## Pex19 – Peroxisomal biogenesis factor 19 in Rattus norvegicus

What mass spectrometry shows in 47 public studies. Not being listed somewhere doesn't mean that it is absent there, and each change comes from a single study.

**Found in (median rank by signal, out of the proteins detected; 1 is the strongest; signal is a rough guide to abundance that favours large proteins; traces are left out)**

- cortical neurons | #1300 of 4700 (1 study)
- heart | #1100 of 2100 (9 studies, middle half 930 to 1800)
- liver | #1400 of 3000 (6 studies, 790 to 2600)
- INS-1 832/13 cells | #1500 of 3200 (1 study)
- brain | #1600 of 3400 (4 studies, 1100 to 2600)
- cardiomyocytes | #1500 of 3000 (1 study)
- skeletal muscle | #1200 of 1700 (1 study)
- INS-1 cells | #2000 of 4600 (1 study)
- cardiac fibroblasts | #1500 of 2800 (1 study)
- heart left ventricle | #1800 of 3600 (2 studies, 1700 to 2000)
- heart ventricle | #1400 of 2100 (1 study)
- PC12 cells | #2000 of 3900 (1 study)
- spleen | #1700 of 2600 (1 study)
- NR8383 cells | #2600 of 6000 (1 study)
- neurointermediate lobe of pituitary | #2900 of 7800 (1 study)
- hippocampus | #2500 of 5600 (5 studies, 1500 to 3100)
- kidney | #2100 of 4000 (4 studies, 1800 to 3300)
- oligodendrocyte precursor cells | #2000 of 3400 (1 study)
- testis | #1900 of 3000 (4 studies, 1400 to 3000)
- cerebellum molecular layer | #2500 of 5100 (1 study)
- primitive heart tube | #3000 of 7100 (1 study)
- cerebellar white matter | #2600 of 4900 (1 study)
- nucleus accumbens | #2500 of 4600 (1 study)
- heart primordium | #3300 of 7200 (1 study)
- medial amygdala | #2700 of 4500 (1 study)
- submandibular gland | #2800 of 4700 (1 study)
- prostate | #2600 of 3900 (1 study)
- spinal cord | #3000 of 4900 (3 studies, 2000 to 4500)
- kidney tubules | #3500 of 5900 (1 study)
- frontal cortex | #3300 of 4800 (1 study)
- lung | #4200 of 7600 (2 studies, 3500 to 4900)
- bone marrow mesenchymal stromal cells | #4500 of 7300 (1 study)

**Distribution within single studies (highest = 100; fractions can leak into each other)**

- heart 100, liver 83, brain 54, skeletal muscle 53, down to lung 18

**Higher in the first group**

- liver of rats; ZSF1 obese HFpEF vs WKY control: 1.7-fold (n=5)

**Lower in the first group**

- angiotumoroids of primary rat breast tumor cells co-cultured with adipose-derived microvascular fragments in low-attachment culture vs spheroids of primary rat breast tumor cells grown in low-attachment culture; angiotumoroid (tumor cells plus microvascular fragments) vs tumor cell spheroid: 1.8-fold (n=4)

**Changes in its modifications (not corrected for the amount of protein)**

- S35 phosphorylation (Q9QYU1): differentiated rat L6 myotubes; hyperosmotic stress vs untreated: 3.1-fold lower (n=3)
- S39 phosphorylation (Q9QYU1): differentiated rat L6 myotubes; hyperosmotic stress vs untreated: 3.1-fold lower (n=3)
- S66 phosphorylation (Q9QYU1): differentiated rat L6 myotubes; thapsigargin vs untreated: 1.9-fold higher (n=4)